**Glycine max ADP/ATP translocase (LOC100802974)**

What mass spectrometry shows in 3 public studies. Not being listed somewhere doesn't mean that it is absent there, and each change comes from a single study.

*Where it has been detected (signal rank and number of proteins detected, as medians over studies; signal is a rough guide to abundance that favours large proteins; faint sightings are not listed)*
- radicle	no. 370 of 3100 (1 study)
- root	no. 720 of 5500 (1 study)
- miso (microbial community with Glycine max)	no. 430 of 1200 (1 study)
- tofu	no. 490 of 1300 (1 study)
- tempeh (microbial community with Glycine max)	no. 550 of 1100 (1 study)